Title: FUT11 (GDP-fucose protein O-fucosyltransferase 4) in Homo sapiens

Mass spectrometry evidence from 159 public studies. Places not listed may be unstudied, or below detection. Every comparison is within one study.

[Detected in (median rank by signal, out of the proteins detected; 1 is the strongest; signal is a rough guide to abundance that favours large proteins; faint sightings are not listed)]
- myotubes | no. 140 of 4800 (1 study)
- skeletal muscle myotubes | no. 1100 of 3600 (1 study)
- cerebrospinal fluid | no. 920 of 1600 (3 studies, 540 to 1100)
- skin fibroblasts | no. 2100 of 7300 (2 studies, 1300 to 2900)
- skeletal muscle fibers | no. 1600 of 3200 (1 study)
- cancer cell lines | no. 2400 of 7300 (1 study)
- choroid plexus organoids | no. 2200 of 6300 (1 study)
- DKFZ-BT66 cells | no. 2200 of 5700 (1 study)
- umbilical vein endothelial cells | no. 2300 of 5900 (3 studies, 1500 to 3400)
- placenta barrier model | no. 2500 of 7000 (1 study)
- cultured adipocytes | no. 2600 of 6000 (1 study)
- HFFF-TERT fibroblasts (Homo sapiens with Human betaherpesvirus 5) | no. 2700 of 6200 (1 study)
- PC-3 cells | no. 2900 of 7500 (5 studies, 2000 to 4300)
- induced neurons | no. 2800 of 6700 (2 studies, 1900 to 3700)
- OVCAR-8 cells | no. 2800 of 6600 (1 study)
- endothelial colony forming cells | no. 3300 of 8300 (1 study)
- head and neck squamous cell carcinoma tumor | no. 3500 of 9200 (1 study)
- aortic endothelial cells | no. 3400 of 8600 (1 study)
- dermal fibroblasts | no. 2800 of 5800 (4 studies, 2300 to 3200)
- blood outgrowth endothelial cells | no. 3400 of 8300 (1 study)
- DKFZ-BT40 cells | no. 2800 of 5600 (1 study)
- liver endothelial cells | no. 3500 of 8400 (1 study)
- brain endothelial cells | no. 3500 of 8500 (1 study)
- adrenal gland | no. 3200 of 6900 (2 studies, 3200 to 3300)
- HMC3 cells | no. 3600 of 8100 (2 studies, 2200 to 4900)
- cardiac endothelial cells | no. 3600 of 8400 (1 study)
- lung endothelial cells | no. 3700 of 8500 (1 study)
- D283 Med cells | no. 3900 of 9600 (1 study)
- PEO1 cells | no. 3200 of 6300 (1 study)
- kidney endothelial cells | no. 3800 of 8500 (1 study)
- skin tumor | no. 3300 of 6500 (1 study)
- articular chondrocytes | no. 3500 of 7200 (1 study)
- fibroblasts | no. 3200 of 6000 (4 studies, 2600 to 5000)
- synovial fibroblasts | no. 3200 of 6000 (1 study)
- iPSC-derived endothelial cells | no. 3400 of 6700 (1 study)
- bone marrow mesenchymal stromal cells | no. 3200 of 5800 (1 study)
- iPSC-derived astrocytes | no. 3500 of 6800 (2 studies, 3400 to 3700)
- temporal artery | no. 2800 of 4200 (1 study)
- HUVEC | no. 3700 of 7500 (4 studies, 2900 to 5600)
- mammary epithelial and breast cancer cell lines | no. 2800 of 4300 (1 study)
- occipital artery | no. 2800 of 4200 (1 study)
- osteoblasts | no. 3800 of 7100 (1 study)
- A2780 cells | no. 3900 of 7300 (1 study)
- PANC-1 cells | no. 4100 of 7800 (3 studies, 3400 to 4300)
- SH-SY5Y cells | no. 4300 of 8400 (4 studies, 3700 to 6200)
- lentoid bodies | no. 4400 of 8700 (1 study)
- embryonic stem cells | no. 4600 of 9300 (2 studies, 3100 to 6000)
- iPSC-derived cardiomyocytes | no. 3800 of 6400 (4 studies, 3300 to 4400)
- granulosa cells | no. 3500 of 5200 (2 studies, 3100 to 3900)
- 1BR3-hTERT cells | no. 4200 of 7400 (1 study)
- HFFF-TERT fibroblasts (Homo sapiens with human cytomegalovirus) | no. 3700 of 5800 (1 study)
- medulloblastoma | no. 4500 of 8200 (1 study)
- IMR-90 cells | no. 4300 of 7500 (1 study)
- AML cells | no. 4100 of 6600 (1 study)
- SaOS-2 cells | no. 4200 of 7000 (1 study)
- medulloblastoma tumor | no. 4600 of 8300 (1 study)
- pancreatic cancer cells | no. 4200 of 7000 (2 studies, 4200 to 4300)
- iPSC-derived myoblasts | no. 3800 of 5700 (1 study)
- OV231 cells | no. 4300 of 7200 (1 study)
- giant cell tumor of bone cells | no. 4300 of 7000 (1 study)
- NB1 cells | no. 4700 of 8300 (2 studies, 4100 to 5300)
- hTERT RPE-1 cells | no. 4600 of 7800 (2 studies, 4200 to 5000)
- BE(2)-C cells | no. 4500 of 7400 (1 study)
- soleus muscle | no. 3900 of 5800 (1 study)
- pancreatic tumor | no. 4700 of 8200 (2 studies, 3700 to 5700)
- MFM223 and MDA-MB-231 cells | no. 4300 of 6900 (1 study)
- induced pluripotent stem cells | no. 4500 of 7500 (4 studies, 3300 to 6200)
- HEK293 Flp-In cells | no. 4800 of 8400 (1 study)
- hESC-derived organoids | no. 4400 of 7200 (1 study)
- iPSC-derived astrocytes (Homo sapiens with JC polyomavirus) | no. 4600 of 7600 (1 study)
- colorectal cancer organoids | no. 4200 of 6400 (1 study)
- breast | no. 4500 of 7300 (1 study)
- A549 cells | no. 4600 of 7700 (4 studies, 3000 to 5100)
- osteosarcoma cells | no. 4500 of 7100 (1 study)
- cerebral organoids | no. 4400 of 6800 (3 studies, 2000 to 4700)
- HT-1080 cells | no. 5100 of 8900 (1 study)
- dermal microvascular endothelial cells | no. 4300 of 6500 (1 study)
- iPSC-derived cardiac cells | no. 4500 of 6800 (1 study)
- LM2 cells | no. 4700 of 7400 (1 study)
- MelJuSo cells | no. 4500 of 6700 (1 study)
- embryoid bodies | no. 4700 of 7200 (1 study)
- hepatic stellate cells | no. 4500 of 6400 (1 study)
- MIA PaCa-2 cells | no. 5200 of 8600 (1 study)
- fibroblasts (Homo sapiens with Human betaherpesvirus 5) | no. 4700 of 6900 (1 study)
- iPSC-derived macrophages | no. 5400 of 9100 (1 study)
- foreskin fibroblasts | no. 4800 of 7200 (1 study)
- bone marrow mesenchymal stem cells | no. 4800 of 7100 (1 study)
- Flp-In T-REx 293 cells | no. 5300 of 8300 (1 study)
- OVCAR-3 cells | no. 5000 of 7300 (1 study)
- fibroblasts (Homo sapiens with Murine respirovirus) | no. 5000 of 7300 (1 study)
- kidney tubular epithelial cells | no. 5700 of 9200 (1 study)
- 1321N1 cells | no. 6200 of 11000 (1 study)
- iPSC-derived retinal pigment epithelium | no. 5200 of 7600 (1 study)
- SK-N-BE(2) cells | no. 5200 of 7600 (1 study)
- NCI-H660 cells | no. 5800 of 9500 (1 study)
- iPSC-derived neuronal cells | no. 5300 of 7600 (1 study)
- HCT116 cells | no. 5400 of 7900 (4 studies, 3300 to 6000)
- K562 cells | no. 5600 of 8300 (2 studies, 5400 to 5700)
- A549 cells (Homo sapiens with Influenza A virus) | no. 5700 of 8600 (1 study)
- MDA-MB-231 cells | no. 6100 of 9300 (2 studies, 5800 to 6300)
- LNCaP cells | no. 5900 of 8800 (1 study)
- A375 cells | no. 6000 of 9000 (1 study)
- HEK293 cells | no. 6000 of 8700 (5 studies, 4800 to 6200)
- lymphoma cell lines | no. 6100 of 9100 (1 study)
- LS180 cells | no. 7400 of 11000 (1 study)
- Huh7 cells | no. 7400 of 11000 (1 study)

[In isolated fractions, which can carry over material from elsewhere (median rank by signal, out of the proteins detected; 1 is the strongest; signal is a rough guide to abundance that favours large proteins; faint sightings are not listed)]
- PANC-1 cells, culture medium | no. 280 of 1200 (1 study)

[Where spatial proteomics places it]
- nucleus (UniProt gives endoplasmic reticulum) | NCI-H1568 cells, NCI-H1975 cells, NCI-H2009 cells, NCI-H727 cells
- endoplasmic reticulum | U2OS cells, HEK293 cells
- nucleosol (UniProt gives endoplasmic reticulum) | HCC827 cells, NCI-H322 cells

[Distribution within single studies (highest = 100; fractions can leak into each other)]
- urinary tract cancer cells 100, prostate cancer cell lines 96, soft tissue cancer cell lines 88, central nervous system cancer cell lines 81, down to biliary tract cancer cell lines 36
- BT-549 cells 100, HCC1187 cells 90, HCC70 cells 55, MCF7 cells 55, down to HCC1954 cells 27
- CAL-51 cells 100, MDA-MB-157 cells 97, MCF7 cells 61, HCC38 cells 58, down to HCC1419 cells 38
- BT-549 cells 100, HCC2157 cells 95, SUM185PE cells 84, MDA-MB-231 cells 51, down to HCC1937 cells 37
- A3 cells 100, PEER cells 99, CCRF-SB cells 76, NALM-16 cells 70, down to P12-ICHIKAWA cells 12
- fractions of neural stem cells: cytosol 100, whole 74, nucleus 41

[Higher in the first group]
- 1% O2 vs 20% O2 for 7 days — primary human coronary artery endothelial cells cultured for 7 days — 1.8× (n=5)
- embryoid body differentiation vs undifferentiated stem cells — embryoid bodies differentiated from human H9 embryonic stem cells vs human H9 embryonic stem cells — 1.6× (n=3)
- chronic heat stress 39 °C for 4 days vs 37 °C, wild type — human HEK293T cells — 1.9× (n=3)
- chronic heat stress 39 °C for 4 days vs 37 °C, Hsp90β knockout — human HEK293T cells — 1.5× (n=3)
- 14 days on 2D polystyrene vs day 0 — CD34-positive hematopoietic stem cells from mobilized peripheral blood of healthy donors, expanded in vitro — 1.6× (n=4)
- 14 days on 3D PDMS scaffolds vs day 0 — CD34-positive hematopoietic stem cells from mobilized peripheral blood of healthy donors, expanded in vitro — 2.5× (n=4)
- day 1 vs day 0 of neuronal differentiation — H9 human embryonic stem cells differentiating into induced neurons by NGN2 induction — 1.4× (n=2)
- day 2 vs day 0 of neuronal differentiation — H9 human embryonic stem cells differentiating into induced neurons by NGN2 induction — 2.4× (n=2)
- day 4 vs day 0 of neuronal differentiation — H9 human embryonic stem cells differentiating into induced neurons by NGN2 induction — 2.5× (n=2)
- day 6 vs day 0 of neuronal differentiation — H9 human embryonic stem cells differentiating into induced neurons by NGN2 induction — 2.9× (n=2); this study has 3 more such comparisons
- day 17 of differentiation vs day 0 — human induced pluripotent stem cells differentiated into keratinocytes in culture — 1.8× (n=5)
- day 7 of differentiation vs day 0 iPSCs — human Ff-I01 iPSCs differentiated into hepatocyte-like cells in 2D culture — 1.3× (n=3)
- differentiation day 3 (72 h) vs proliferating myoblasts (day -1) — immortalized human KM155C25 skeletal muscle satellite cells — 1.4× (n=3)
- differentiation day 4 (96 h) vs proliferating myoblasts (day -1) — immortalized human KM155C25 skeletal muscle satellite cells — 1.4× (n=3)
- day 15 of differentiation vs day 0, wild type — human LUHMES cells differentiated towards neurons in culture — 2× (n=3)
- doxycycline-induced expanded PABPN1 (Ala16) vs vehicle — cytosolic fraction of human MB135 myoblasts with inducible PABPN1 Ala16 — 1.7× (n=3)
- PC3 prostate cancer cells vs benign RWPE-1 cells, both in MEM — human PC3 prostate cancer cells vs human RWPE-1 benign prostate epithelial cells — 4.9× (n=3)
- IL-1β priming vs unprimed — conditioned medium of placenta-derived mesenchymal stromal cells from human donors — 1.8× (n=3)
- differentiated vs undifferentiated, wild type — human SH-SY5Y neuroblastoma cells — 2.1× (n=3)
- FT671 vs DMSO, undifferentiated — human SH-SY5Y neuroblastoma cells — 1.7× (n=3)

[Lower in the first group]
- PeS-9 (4 µM, 48 h) vs DMSO vehicle — human 22Rv1 prostate cancer cells — 1.6× (n=3)
- 22Rv1 prostate cancer cells vs benign RWPE-1 cells, both in MEM — human 22Rv1 prostate cancer cells vs human RWPE-1 benign prostate epithelial cells — 1.7× (n=3)
- ITM2B knockdown vs control — migrasomes purified from human 786-O renal carcinoma cells — 1.7× (n=3)
- thalidomide-degrader-resistant vs parental — human A1847 ovarian cancer cells — 2.1× (n=4)
- 5 µM FRB44 vs untreated — patient-derived GNS166 glioma stem cells cultured as adherent neural stem cell cultures — 1.5× (n=4)
- E326K GCase overexpression vs empty vector — human Flp-In T-REx HEK293 cells inducibly expressing V5-FLAG-tagged GCase or empty vector — 1.8× (n=2)
- L444P GCase overexpression vs empty vector — human Flp-In T-REx HEK293 cells inducibly expressing V5-FLAG-tagged GCase or empty vector — 1.6× (n=2)
- hypoxia (1% O2, 1 week) vs normoxia (21% O2) — human HEK293 wild-type cells — 2× (n=3)
- Inflachromene (5 days) vs untreated — proliferative early-passage human IMR90 lung fibroblasts — 1.6× (n=3)
- induced hepatocytes vs iPSCs, both control — induced hepatocytes differentiated from human iPSCs in culture vs human induced pluripotent stem cells — quantified only in iPSC control (n=5)
- iPSC 201B7 vs parental dermal fibroblasts — human induced pluripotent stem cells 201B7 vs human dermal fibroblasts HDF1388 in culture — 3.9× (n=3)
- day 17 of differentiation vs day 0 iPSCs — human Ff-I01 iPSCs differentiated into hepatocyte-like cells in 2D culture — 2.1× (n=2)
- day 21 of differentiation vs day 0 iPSCs — human Ff-I01 iPSCs differentiated into hepatocyte-like cells in 2D culture — 2.5× (n=3)
- erdafitinib-resistant vs parental — human JMSU1 bladder cancer cells — 1.6× (n=3)
- PUM2 siRNA vs non-targeting siRNA — human KGN granulosa tumor cells — 1.6× (n=3)
- tamoxifen-resistant (TAMR) vs parental, both serum-starved and unstimulated — human MCF7 breast cancer cells — 2.1× (n=3)
- palbociclib (7 days) vs DMSO, in serum-containing medium — human MDA-MB-231 breast cancer cells — 1.3× (n=2)
- late-stage vs early-stage model — bioprinted 3D vascularized placenta barrier tissue models made from primary human trophoblasts and stroma cells — 8.6× (n=3)
- palbociclib alone (enlarged) vs palbociclib plus Torin1 for 6 days — human RPE1 cells arrested in G1 with palbociclib — 1.3× (n=3)
- enlarged cells vs contact-inhibited cells, both in palbociclib for 6 days — human RPE1 cells arrested in G1 with palbociclib — 2.9× (n=3)
- rosiglitazone vs DMSO (8 days) — in vitro differentiated human SGBS adipocytes — 1.6× (n=3)
- 10 µM TBBPA vs DMSO (8 days) — in vitro differentiated human SGBS adipocytes — 2.6× (n=4)
- day 60 vs day 40 — intact dorsal forebrain-enriched telencephalic organoids grown from human H9 embryonic stem cells — 1.4× (n=3)

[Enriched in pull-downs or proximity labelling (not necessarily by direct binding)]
- 3D spheres enriched for cancer stem cells vs adherent 2D culture — primary high-grade serous ovarian cancer cells derived from patient ascites and cultured ex vivo — 1.9× (n=10)

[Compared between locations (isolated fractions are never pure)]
- HUVECs vs iPSCs — Homo sapiens — 2.2× higher (n=3)
- nucleus vs whole cell input — human neural stem cells — 1.8× lower (n=4)
- nucleus vs cytosol — human neural stem cells — 2.4× lower (n=4)